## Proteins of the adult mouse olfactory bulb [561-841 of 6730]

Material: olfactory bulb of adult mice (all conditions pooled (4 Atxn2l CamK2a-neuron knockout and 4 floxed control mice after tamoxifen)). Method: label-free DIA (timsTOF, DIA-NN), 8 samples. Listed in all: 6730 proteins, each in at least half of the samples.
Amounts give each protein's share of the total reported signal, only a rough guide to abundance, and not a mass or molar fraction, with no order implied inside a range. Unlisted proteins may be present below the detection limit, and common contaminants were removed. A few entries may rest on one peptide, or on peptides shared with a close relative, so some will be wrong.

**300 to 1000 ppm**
AAK1
ACP1
ACTR1A
ACTR3
ADH5
AFG3L2
ALDH1B1
ALDH1L1
AP1B1
AP2A2
AP3B2
APOE
ARL8B
ATP8A1
AUH
BDH1
BPNT1
BRK1
C12orf57
CASK
CBR1
CCT5
CCT6A
CFL2
CHCHD4
CHORDC1
CIRBP
CLIC4
CNBP
COPS3
CPLX1
CRIP2
CRYZL1
CSPG5
CTNNB1
DCTN1
DDX1
DDX39B
DHX9
DLG3
DNAJA1
DNAJA2
DYNC1LI1
EEF1G
EFHD2
EIF4H
EML5
EPB41L2
ERC2
ETFB
FABP7
FH
FSCN1
FUBP1
G3BP2
GIT1
GLO1
GMFB
GNAI2
GNB4
GPHN
GSTM3
HADHB
HDHD2
HNRNPF
HNRNPLL
HSPA2
IMPACT
KCNJ10
KHSRP
KIF5B
KLC1
LAP3
LGALSL
LUC7L2
MAOB
MAP1LC3A
MPI
MYH9
NCALD
NCAM2
NDRG1
NDUFA10
NDUFB9
NDUFS6
NECAP1
NEFH
NNT
NPM1
NRCAM
NRGN
NRN1
OGDHL
PAK1
PARK7
PC
PEA15
PHPT1
PI4KA
PICALM
PLAA
PLS3
PPP1CB
PPP1R7
PRKCE
PRXL2B
PSD3
PSMB1
PSMB2
PSMB7
PTPA
PTPN11
PYCR3
RAB18
RAB5A
RAB6A
RAB6B
RABEP1
RACK1
RAP1A
RBM14
RCN2
REEP5
RGS7
RPL10A
RPL11
RPL12
RPL30
RPL35A
RPL7
RPL8
RPN1
RPS16
RPS27A
RPS29
RTCB
RUFY3
SAFB
SCG2
SEPTIN5
SEPTIN8
SLC4A4
SLC6A17
SND1
SNRPC
SNRPD2
SNU13
STK39
STMN1
STOML2
TAGLN
TARDBP
TCP1
TPD52L2
TPT1
TRIM28
TST
TUBB6
TXNL1
U2AF2
UGP2
USP38
VAMP2
VARS1
VCAN
VCL
WARS1
WASF1
YARS1

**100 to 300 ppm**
ACAA2
ACTN2
AHCYL2
AIFM1
ARHGAP1
ARRB1
ATIC
BPHL
BSN
C2CD2L
CAP2
CD9
CELF2
CLASP2
COPS5
CPE
CPNE4
CSNK2B
CTNNA2
CYB5R3
CYC1
CYRIA
DBNL
DDX3X
DDX5
DENR
DPP6
DTNA
EPS15L1
FARSA
FGG
FKBP4
GDA
GDAP1L1
GLTP
GRIA2
GRIPAP1
H2AC21
HGS
HOMER1
HPX
HSPH1
INPP1
ITPA
IVD
KIF21A
LASP1
LETM1
LGI1
LINGO1
MAT2A
MYEF2
NAA50
NCS1
NHERF1
NPTN
NTRK2
OLFM1
OSCP1
PCDH1
PDCD6IP
PFKP
PGD
PHF5A
PIP5K1C
PITPNB
PPM1A
PPM1H
PPP1CA
PPP1CC
PPP2R5D
PRMT5
PSAT1
PSMA2
PSMC3
PSMC6
PSMD11
PSMD12
PSMD2
PSME1
RAB5C
RANBP1
RBMX
REEP3
RNF214
ROCK2
RPL13
RPL37A
RPL4
RPS25
RPS5
SAMM50
SCAMP1
SEPTIN9
SFXN1
SIPA1L1
SMAP1
SNX6
STRAP
TFG
TIMM10
TLN2
TMOD1
TOM1L2
UBE2I
UBE2M
UBR4
USP14
USP5
WDR7
YBX1
ZC2HC1A